**pdia2 – Protein disulfide-isomerase A2 isoform X1 in Danio rerio [A0AC58HIL2]**

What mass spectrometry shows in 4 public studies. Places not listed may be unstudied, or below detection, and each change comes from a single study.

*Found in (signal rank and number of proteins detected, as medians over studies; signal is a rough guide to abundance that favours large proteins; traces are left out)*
testis  no. 280 of 1100 (1 study)
gut  no. 210 of 480 (1 study)
liver  no. 300 of 700 (1 study)
gastrointestinal tract  no. 550 of 1700 (1 study)
embryo  no. 1400 of 7700 (1 study)